**TY1B-LR3 – Transposon Ty1-LR3 Gag-Pol polyprotein in Saccharomyces cerevisiae**

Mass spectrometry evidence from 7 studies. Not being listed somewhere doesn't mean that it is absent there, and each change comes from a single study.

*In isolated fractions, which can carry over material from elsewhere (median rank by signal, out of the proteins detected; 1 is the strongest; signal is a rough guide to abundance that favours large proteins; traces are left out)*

- cultured cells, nucleus — #53 of 3400 (1 study)
- cultured cells, insoluble fraction — #59 of 620 (1 study)
- cultured cells, 24,000 g pellet — #900 of 3400 (1 study)
- cultured cells, 12,000 g pellet — #1000 of 3600 (1 study)

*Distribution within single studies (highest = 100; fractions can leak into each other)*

- fractions of cultured cells: 24,000 g pellet 100, 12,000 g pellet 92, 3,000 g pellet 74, 1,000 g pellet 72, down to 78,000 g pellet 59

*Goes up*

- ubc4 deletion vs wild type [exponentially growing Saccharomyces cerevisiae W303 cells in YEPD medium at 25 °C]: 1.8× (n=3)
- pho81 deletion vs wild type, both under phosphate starvation [Saccharomyces cerevisiae W303-derived yeast cells]: 2× (n=3)
- atg13 pho81 double deletion vs wild type, both under phosphate starvation [Saccharomyces cerevisiae W303-derived yeast cells]: 1.8× (n=3)

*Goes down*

- 46 °C for 10 min vs 25 °C [soluble fraction of Saccharomyces cerevisiae cultures]: 1.8× (n=3)
- 2 h recovery vs YPE growth, wild type [Saccharomyces cerevisiae cells]: 1.7× (n=3)

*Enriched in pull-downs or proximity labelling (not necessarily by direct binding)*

- GFP-Atg11 pull-down vs GFP alone [anti-GFP pull-downs from phosphate-starved Saccharomyces cerevisiae cells]: quantified only in Atg11 with Pho81 (n=4)

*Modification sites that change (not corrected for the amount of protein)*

- T1006 phosphorylation (P0C2I6): rim15 deletion vs wild type, both treated with rapamycin for 1 h [Saccharomyces cerevisiae cells grown in synthetic dextrose complete medium]: 2.1× lower (n=3)